## STXBP6, syntaxin binding protein 6 (amisyn), Equus caballus

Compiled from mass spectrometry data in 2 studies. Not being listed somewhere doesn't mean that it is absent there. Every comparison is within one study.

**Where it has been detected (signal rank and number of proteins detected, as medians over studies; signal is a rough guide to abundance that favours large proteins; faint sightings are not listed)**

* articular cartilage [no. 1500 of 3000 (1 study)]
* left ventricle [no. 2300 of 4500 (1 study)]
* left atrium [no. 2400 of 4500 (1 study)]
* right ventricle [no. 2500 of 4600 (1 study)]
* right atrium [no. 2800 of 4800 (1 study)]